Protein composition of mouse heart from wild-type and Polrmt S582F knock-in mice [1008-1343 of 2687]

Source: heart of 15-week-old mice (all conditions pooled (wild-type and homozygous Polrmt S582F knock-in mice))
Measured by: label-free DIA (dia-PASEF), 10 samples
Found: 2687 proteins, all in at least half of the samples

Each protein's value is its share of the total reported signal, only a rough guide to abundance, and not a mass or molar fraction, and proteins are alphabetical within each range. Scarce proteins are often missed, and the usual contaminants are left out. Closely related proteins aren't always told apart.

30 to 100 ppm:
symbol	accession	protein name
Acad11	Q80XL6	Acyl-CoA dehydrogenase family member 11
Acot7	Q91V12	Cytosolic acyl coenzyme A thioester hydrolase
Acox1	Q9R0H0	Peroxisomal acyl-coenzyme A oxidase 1
Acy1	Q99JW2	Aminoacylase-1
Add1	Q9QYC0	Alpha-adducin
Adh1	P00329	Alcohol dehydrogenase 1
Adprh	P54923	ADP-ribosylhydrolase ARH1
Adsl	P54822	Adenylosuccinate lyase
Afm	O89020	Afamin
Agt	P11859	Angiotensinogen
Akap12	Q9WTQ5	A-kinase anchor protein 12
Akr1b7	P21300	Aldo-keto reductase family 1 member B7
Aldh1b1	Q9CZS1	Aldehyde dehydrogenase X, mitochondrial
Alyref	O08583	THO complex subunit 4
Amacr	O09174	Alpha-methylacyl-CoA racemase
Ank2	Q8C8R3	Ankyrin-2
Anxa1	P10107	Annexin A1
Anxa11	P97384	Annexin A11
Anxa4	P97429	Annexin A4
Ap2a1	P17426	AP-2 complex subunit alpha-1
Ap2a2	P17427	AP-2 complex subunit alpha-2
Arl3	Q9WUL7	ADP-ribosylation factor-like protein 3
Arpc1a	Q9R0Q6	Actin-related protein 2/3 complex subunit 1A
Art3	Q8R2G4	Ecto-ADP-ribosyltransferase 3
Atad3a	Q925I1	ATPase family AAA domain-containing protein 3A
Atpaf1	Q811I0	ATP synthase mitochondrial F1 complex assembly factor 1
Bag2	Q91YN9	BAG family molecular chaperone regulator 2
Bag6	Q9Z1R2	Large proline-rich protein BAG6
Banf1	O54962	Barrier-to-autointegration factor
Bcam	Q9R069	Basal cell adhesion molecule
Bcl2l13	P59017	Bcl-2-like protein 13
Blvra	Q9CY64	Biliverdin reductase A
C1qbp	O35658	Complement component 1 Q subcomponent-binding protein, mitochondrial
C6	E9Q6D8	Complement component C6
C7	D3YXF5	Complement component C7
C8a	Q8K182	Complement component C8 alpha chain
C8b	Q8BH35	Complement component C8 beta chain
Cacna2d1	O08532	Voltage-dependent calcium channel subunit alpha-2/delta-1
Capn2	O08529	Calpain-2 catalytic subunit
Capns1	O88456	Calpain small subunit 1
Capza1	P47753	F-actin-capping protein subunit alpha-1
Cars2	Q8BYM8	Probable cysteine--tRNA ligase, mitochondrial
Cav1	P49817	Caveolin-1
Cbx3	P23198	Chromobox protein homolog 3
Cdh2	P15116	Cadherin-2
Cdv3	Q4VAA2	Protein CDV3
Celf1	P28659	CUGBP Elav-like family member 1
Chmp1a	Q921W0	Charged multivesicular body protein 1a
Chmp1b1	Q99LU0	Charged multivesicular body protein 1B1
Clic4	Q9QYB1	Chloride intracellular channel protein 4
Clip1	Q922J3	CAP-Gly domain-containing linker protein 1
Clns1a	Q61189	Methylosome subunit pICln
Clpp	O88696	ATP-dependent Clp protease proteolytic subunit, mitochondrial
Clpx	Q9JHS4	ATP-dependent clpX-like chaperone, mitochondrial
Clta	O08585	Clathrin light chain A
Cnbp	P53996	CCHC-type zinc finger nucleic acid binding protein
Coa5	Q99M07	Cytochrome c oxidase assembly factor 5
Coa7	Q921H9	Cytochrome c oxidase assembly factor 7
Cops4	O88544	COP9 signalosome complex subunit 4
Cops8	Q8VBV7	COP9 signalosome complex subunit 8
Cox20	Q9D7J4	Cytochrome c oxidase assembly protein COX20, mitochondrial
Cpox	P36552	Oxygen-dependent coproporphyrinogen-III oxidase, mitochondrial
Crk	Q64010	Adapter molecule crk
Crkl	P47941	Crk-like protein
Cryz	P47199	Quinone oxidoreductase
Csde1	Q91W50	Cold shock domain-containing protein E1
Csnk2a1	Q60737	Casein kinase II subunit alpha
Ctnnb1	Q02248	Catenin beta-1
Ctsa	P16675	Lysosomal protective protein
Cyb5a	P56395	Cytochrome b5
Czib	Q8BHG2	CXXC motif containing zinc binding protein
Dag1	Q62165	Dystroglycan 1
Dap3	Q9ER88	Small ribosomal subunit protein mS29
Dars1	Q922B2	Aspartate--tRNA ligase, cytoplasmic
Dbnl	Q62418	Drebrin-like protein
Dctn1	O08788	Dynactin subunit 1
Ddah2	Q99LD8	Putative hydrolase DDAH2
Ddb1	Q3U1J4	DNA damage-binding protein 1
Ddx3x	Q62167	ATP-dependent RNA helicase DDX3X
Dguok	Q9QX60	Deoxyguanosine kinase, mitochondrial
Dhdh	Q9DBB8	Trans-1,2-dihydrobenzene-1,2-diol dehydrogenase
Dmtn	Q9WV69	Dematin
Dnajc8	Q6NZB0	DnaJ homolog subfamily C member 8
Dpep1	P31428	Dipeptidase 1
Dpysl3	Q62188	Dihydropyrimidinase-related protein 3
Dtd1	Q9DD18	D-aminoacyl-tRNA deacylase 1
Dync1h1	Q9JHU4	Cytoplasmic dynein 1 heavy chain 1
Ecsit	Q9QZH6	Evolutionarily conserved signaling intermediate in Toll pathway, mitochondrial
Eif2s3x	Q9Z0N1	Eukaryotic translation initiation factor 2 subunit 3, X-linked
Eif3j1/Eif3j2	Q3UGC7	Eukaryotic translation initiation factor 3 subunit J-A
Eif4b	Q8BGD9	Eukaryotic translation initiation factor 4B
Eif4e	P63073	Eukaryotic translation initiation factor 4E
Eif5	P59325	Eukaryotic translation initiation factor 5
Eif6	O55135	Eukaryotic translation initiation factor 6
Eml1	Q05BC3	Echinoderm microtubule-associated protein-like 1
Eno2	P17183	Gamma-enolase
Epdr1	Q99M71	Mammalian ependymin-related protein 1
Erp44	Q9D1Q6	Endoplasmic reticulum resident protein 44
Etf1	Q8BWY3	Eukaryotic peptide chain release factor subunit 1
F12	Q80YC5	Coagulation factor XII
Farsb	Q9WUA2	Phenylalanine--tRNA ligase beta subunit
Fblim1	Q71FD7	Filamin-binding LIM protein 1
Fbln1	Q08879	Fibulin-1
Fbp1	Q9QXD6	Fructose-1,6-bisphosphatase 1
Fbp2	P70695	Fructose-1,6-bisphosphatase isozyme 2
Fbxo40	P62932	F-box only protein 40
Fermt2	Q8CIB5	Fermitin family homolog 2
Fgf1	P61148	Fibroblast growth factor 1
Fkbp2	P45878	Peptidyl-prolyl cis-trans isomerase FKBP2
Ftl1	P29391	Ferritin light chain 1
Fubp1	Q91WJ8	Far upstream element-binding protein 1
Gadd45gip1	Q9CR59	Large ribosomal subunit protein mL64
Gars1	Q9CZD3	Glycine--tRNA ligase
Gbe1	Q9D6Y9	1,4-alpha-glucan-branching enzyme
Gclm	O09172	Glutamate--cysteine ligase regulatory subunit
Gfm2	Q8R2Q4	Ribosome-releasing factor 2, mitochondrial
Gfus	P23591	GDP-L-fucose synthase
Glul	P15105	Glutamine synthetase
Gpx3	P46412	Glutathione peroxidase 3
Grn	P28798	Progranulin
Gsk3a	Q2NL51	Glycogen synthase kinase-3 alpha
Gspt1	Q8R050	Eukaryotic peptide chain release factor GTP-binding subunit ERF3A
Gss	P51855	Glutathione synthetase
Gstm6	O35660	Glutathione S-transferase Mu 6
Gys1	Q9Z1E4	Glycogen [starch] synthase, muscle
Hars1	Q61035	Histidine--tRNA ligase, cytoplasmic
Hmgb2	P30681	High mobility group protein B2
Hmgcs2	P54869	Hydroxymethylglutaryl-CoA synthase, mitochondrial
Hopx	Q8R1H0	Homeodomain-only protein
Hscb	Q8K3A0	Iron-sulfur cluster co-chaperone protein HscB
Hspa1a	Q61696	Heat shock 70 kDa protein 1A
Hspa4l	P48722	Heat shock 70 kDa protein 4L
Htra2	Q9JIY5	Serine protease HTRA2, mitochondrial
Ilk	O55222	Scaffold protein ILK
Iscu	Q9D7P6	Iron-sulfur cluster assembly enzyme ISCU
Itgb1	P09055	Integrin beta-1
Jchain	P01592	Immunoglobulin J chain
Kank3	Q9Z1P7	KN motif and ankyrin repeat domain-containing protein 3
Kars1	Q99MN1	Lysine--tRNA ligase
Kctd12	Q6WVG3	BTB/POZ domain-containing protein KCTD12
Khdrbs1	Q60749	KH domain-containing, RNA-binding, signal transduction-associated protein 1
Khsrp	Q3U0V1	Far upstream element-binding protein 2
Klhl41	A2AUC9	Kelch-like protein 41
Kpnb1	P70168	Importin subunit beta-1
Lactb2	Q99KR3	Endoribonuclease LACTB2
Lasp1	Q61792	LIM and SH3 domain protein 1
Lcp1	Q61233	Plastin-2
Ldhd	Q7TNG8	Probable D-lactate dehydrogenase, mitochondrial
Limch1	Q3UH68	LIM and calponin homology domains-containing protein 1
Lin7c	O88952	Protein lin-7 homolog C
Lsm8	Q6ZWM4	U6 snRNA-associated Sm-like protein LSm8
Lta4h	P24527	Leukotriene A-4 hydrolase
Manf	Q9CXI5	Mesencephalic astrocyte-derived neurotrophic factor
Mapk1	P63085	Mitogen-activated protein kinase 1
Mapre2	Q8R001	Microtubule-associated protein RP/EB family member 2
Mat2a	Q3THS6	S-adenosylmethionine synthase isoform type-2
Mat2b	Q99LB6	Methionine adenosyltransferase 2 subunit beta
Mavs	Q8VCF0	Mitochondrial antiviral-signaling protein
Mbnl1	Q9JKP5	Muscleblind-like protein 1
Memo1	Q91VH6	Protein MEMO1
Mesd	Q9ERE7	LRP chaperone MESD
Mipep	A6H611	Mitochondrial intermediate peptidase
Mmaa	Q8C7H1	Methylmalonic aciduria type A homolog, mitochondrial
Mpc1	P63030	Mitochondrial pyruvate carrier 1
Mrpl1	Q99N96	Large ribosomal subunit protein uL1m
Mrpl13	Q9D1P0	Large ribosomal subunit protein uL13m
Mrpl14	Q9D1I6	Large ribosomal subunit protein uL14m
Mrpl17	Q9D8P4	Large ribosomal subunit protein bL17m
Mrpl27	Q99N92	Large ribosomal subunit protein bL27m
Mrpl38	Q8K2M0	Large ribosomal subunit protein mL38
Mrpl39	Q9JKF7	Large ribosomal subunit protein mL39
Mrpl41	Q9CQN7	Large ribosomal subunit protein mL41
Mrpl46	Q9EQI8	Large ribosomal subunit protein mL46
Mrpl49	Q9CQ40	Large ribosomal subunit protein mL49
Mrpl50	Q8VDT9	Large ribosomal subunit protein mL50
Mrpl55	Q9CZ83	Large ribosomal subunit protein mL55
Mrpl58	Q8R035	Large ribosomal subunit protein mL62
Mrps26	Q80ZS3	Small ribosomal subunit protein mS26
Mrps9	Q9D7N3	Small ribosomal subunit protein uS9m
Mrrf	Q9D6S7	Ribosome-recycling factor, mitochondrial
Mtres1	Q9CQF4	Mitochondrial transcription rescue factor 1
Mtx2	O88441	Metaxin-2
Mycbp	Q9EQS3	c-Myc-binding protein
Mydgf	Q9CPT4	Myeloid-derived growth factor
Myh7	Q91Z83	Myosin-7
Myo18a	Q9JMH9	Unconventional myosin-XVIIIa
Myo1c	Q9WTI7	Unconventional myosin-Ic
Myzap	Q3UIJ9	Myocardial zonula adherens protein
Nadk2	Q8C5H8	NAD kinase 2, mitochondrial
Nagk	Q9QZ08	N-acetyl-D-glucosamine kinase
Napa	Q9DB05	Alpha-soluble NSF attachment protein
Ndufa11	Q9D8B4	NADH dehydrogenase [ubiquinone] 1 alpha subcomplex subunit 11
Ndufab1	Q9CR21	Acyl carrier protein, mitochondrial
Ndufaf4	Q9D1H6	NADH dehydrogenase [ubiquinone] 1 alpha subcomplex assembly factor 4
Ndufaf7	Q9CWG8	Protein arginine methyltransferase NDUFAF7, mitochondrial
Nenf	Q9CQ45	Neudesin
Nherf2	Q9JHL1	Na(+)/H(+) exchange regulatory cofactor NHE-RF2
Nid2	O88322	Nidogen-2
Nit1	Q8VDK1	Deaminated glutathione amidase
Nono	Q99K48	Non-POU domain-containing octamer-binding protein
Nrap	Q80XB4	Nebulin-related-anchoring protein
Nt5dc3	Q3UHB1	5'-nucleotidase domain-containing protein 3
Nudt13	Q8JZU0	NAD(P)H pyrophosphatase NUDT13, mitochondrial
Nudt3	Q9JI46	Diphosphoinositol polyphosphate phosphohydrolase 1
Nudt6	Q8CH40	Nucleoside diphosphate-linked moiety X motif 6
Ociad1	Q9CRD0	OCIA domain-containing protein 1
Oplah	Q8K010	5-oxoprolinase
Osbp	Q3B7Z2	Oxysterol-binding protein 1
Oxsr1	Q6P9R2	Serine/threonine-protein kinase OSR1
P01643	P01643	Ig kappa chain V-V region MOPC 173
P01878	P01878	Ig alpha chain C region
P03977	P03977	Ig kappa chain V-III region 50S10.1
Pa2g4	P50580	Proliferation-associated protein 2G4
Paics	Q9DCL9	Bifunctional phosphoribosylaminoimidazole carboxylase/phosphoribosylaminoimidazole succinocarboxamide synthetase
Pakap	O54931	PALM2-AKAP2 fusion protein
Pcbd2	Q9CZL5	Pterin-4-alpha-carbinolamine dehydratase 2
Pdcd6ip	Q9WU78	Programmed cell death 6-interacting protein
Pdia6	Q922R8	Protein disulfide-isomerase A6
Pdk4	O70571	[Pyruvate dehydrogenase (acetyl-transferring)] kinase isozyme 4, mitochondrial
Pdp1	Q3UV70	[Pyruvate dehydrogenase [acetyl-transferring]]-phosphatase 1, mitochondrial
Pdxk	Q8K183	Pyridoxal kinase
Pgd	Q9DCD0	6-phosphogluconate dehydrogenase, decarboxylating
Pgk2	P09041	Phosphoglycerate kinase 2
Pin1	Q9QUR7	Peptidyl-prolyl cis-trans isomerase NIMA-interacting 1
Pitrm1	Q8K411	Presequence protease, mitochondrial
Pkig	O70139	cAMP-dependent protein kinase inhibitor gamma
Pklr	P53657	Pyruvate kinase PKLR
Pon1	P52430	Serum paraoxonase/arylesterase 1
Ppm1a	P49443	Protein phosphatase 1A
Ppm1b	P36993	Protein phosphatase 1B
Ppp1r12a	Q9DBR7	Protein phosphatase 1 regulatory subunit 12A
Ppp1r3a	Q99MR9	Protein phosphatase 1 regulatory subunit 3A
Ppp2ca	P63330	Serine/threonine-protein phosphatase 2A catalytic subunit alpha isoform
Ppp5c	Q60676	Serine/threonine-protein phosphatase 5
Ppt1	O88531	Palmitoyl-protein thioesterase 1
Pptc7	Q6NVE9	Protein phosphatase PTC7 homolog
Prep	Q9QUR6	Prolyl endopeptidase
Prkcsh	O08795	Glucosidase 2 subunit beta
Psmb1	O09061	Proteasome subunit beta type-1
Psmb2	Q9R1P3	Proteasome subunit beta type-2
Psmb5	O55234	Proteasome subunit beta type-5
Psmd11	Q8BG32	26S proteasome non-ATPase regulatory subunit 11
Psmd13	Q9WVJ2	26S proteasome non-ATPase regulatory subunit 13
Psmd2	Q8VDM4	26S proteasome non-ATPase regulatory subunit 2
Psmd7	P26516	26S proteasome non-ATPase regulatory subunit 7
Ptcd3	Q14C51	Small ribosomal subunit protein mS39
Ptgds	O09114	Prostaglandin-H2 D-isomerase
Ptges3l	Q9D9A7	Putative protein PTGES3L
Ptpa	P58389	Serine/threonine-protein phosphatase 2A activator
Pura	P42669	Transcriptional activator protein Pur-alpha
Purb	O35295	Transcriptional regulator protein Pur-beta
Q9CWB7	Q9CWB7	Glutaredoxin-like protein C5orf63 homolog
Rab10	P61027	Ras-related protein Rab-10
Rab7a	P51150	Ras-related protein Rab-7a
Rac1	P63001	Ras-related C3 botulinum toxin substrate 1
Rad23b	P54728	UV excision repair protein RAD23 homolog B
Rbbp7	Q60973	Histone-binding protein RBBP7
Rbm24	D3Z4I3	RNA-binding protein 24
Rexo2	Q9D8S4	Oligoribonuclease, mitochondrial
Rida	P52760	2-iminobutanoate/2-iminopropanoate deaminase
Romo1	P60603	Reactive oxygen species modulator 1
Rpl15	Q9CZM2	Large ribosomal subunit protein eL15
Rpl21	O09167	Large ribosomal subunit protein eL21
Rpl24	Q8BP67	Large ribosomal subunit protein eL24
Rpl26	P61255	Large ribosomal subunit protein uL24
Rpl3	P27659	Large ribosomal subunit protein uL3
Rpl37a	P61514	Large ribosomal subunit protein eL43
Rpl8	P62918	Large ribosomal subunit protein uL2
Rps11	P62281	Small ribosomal subunit protein uS17
Rps13	P62301	Small ribosomal subunit protein uS15
Rps17	P63276	Small ribosomal subunit protein eS17
Rps23	P62267	Small ribosomal subunit protein uS12
Rps5	P97461	Small ribosomal subunit protein uS7
Rrbp1	Q99PL5	Ribosome-binding protein 1
Rtn2	O70622	Reticulon-2
RTRAF	Q9CQE8	RNA transcription, translation and transport factor protein
Scrn2	Q8VCA8	Secernin-2
Sec22b	O08547	Vesicle-trafficking protein SEC22b
Sec31a	Q3UPL0	Protein transport protein Sec31A
Selenbp2	Q63836	Selenium-binding protein 2
Septin2	P42208	Septin-2
Septin7	O55131	Septin-7
Serpina3n	Q91WP6	Serine protease inhibitor A3N
Set	Q9EQU5	Protein SET
Sf3b2	Q3UJB0	Splicing factor 3B subunit 2
Sgcd	P82347	Delta-sarcoglycan
Sh3glb1	Q9JK48	Endophilin-B1
Slc16a1	P53986	Monocarboxylate transporter 1
Slc25a20	Q9Z2Z6	Mitochondrial carnitine/acylcarnitine carrier protein
Slc30a9	Q5IRJ6	Proton-coupled zinc antiporter SLC30A9, mitochondrial
Snu13	Q9D0T1	NHP2-like protein 1
Snx12	O70493	Sorting nexin-12
Snx2	Q9CWK8	Sorting nexin-2
Snx3	O70492	Sorting nexin-3
Sorbs3	Q9R1Z8	Vinexin
Sord	Q64442	Sorbitol dehydrogenase
Spag9	Q58A65	C-Jun-amino-terminal kinase-interacting protein 4
Speg	Q62407	Striated muscle-specific serine/threonine-protein kinase
Sri	Q6P069	Sorcin
Stoml2	Q99JB2	Stomatin-like protein 2, mitochondrial
Strn3	Q9ERG2	Striatin-3
Strn4	P58404	Striatin-4
Sumo1	P63166	Small ubiquitin-related modifier 1
Svil	Q8K4L3	Supervillin
Sync	Q9EPM5	Syncoilin
Synpo	Q8CC35	Synaptopodin
Tardbp	Q921F2	TAR DNA-binding protein 43
Tbcb	Q9D1E6	Tubulin-folding cofactor B
Them4	Q3UUI3	Acyl-coenzyme A thioesterase THEM4
Tigar	Q8BZA9	Fructose-2,6-bisphosphatase TIGAR
Timm29	Q8BGX2	Mitochondrial import inner membrane translocase subunit Tim29
Timm44	O35857	Mitochondrial import inner membrane translocase subunit TIM44
Timm50	Q9D880	Mitochondrial import inner membrane translocase subunit TIM50
Tinagl1	Q99JR5	Tubulointerstitial nephritis antigen-like
Tmod3	Q9JHJ0	Tropomodulin-3
Tmpo	Q61029	Lamina-associated polypeptide 2, isoforms beta/delta/epsilon/gamma
Tpd52	Q62393	Tumor protein D52
Tpp1	O89023	Tripeptidyl-peptidase 1
Trim32	Q8CH72	E3 ubiquitin-protein ligase TRIM32
Trim54	Q9ERP3	Tripartite motif-containing protein 54
Trip10	Q8CJ53	Cdc42-interacting protein 4
Tst	P52196	Thiosulfate sulfurtransferase
Ttc38	A3KMP2	Tetratricopeptide repeat protein 38
Ttll12	Q3UDE2	Tubulin--tyrosine ligase-like protein 12
Twf2	Q9Z0P5	Twinfilin-2
Ubxn1	Q922Y1	UBX domain-containing protein 1
Ufc1	Q9CR09	Ubiquitin-fold modifier-conjugating enzyme 1
Unc45b	Q8CGY6	Protein unc-45 homolog B
Upf1	Q9EPU0	Regulator of nonsense transcripts 1
Uqcc2	Q9CQY6	Ubiquinol-cytochrome c reductase complex assembly factor 2
Uros	P51163	Uroporphyrinogen-III synthase
Vapa	Q9WV55	Vesicle-associated membrane protein-associated protein A
Wdr77	Q99J09	Methylosome protein WDR77
Xirp2	Q4U4S6	Xin actin-binding repeat-containing protein 2
Ywhaq	P68254	14-3-3 protein theta
Zyx	Q62523	Zyxin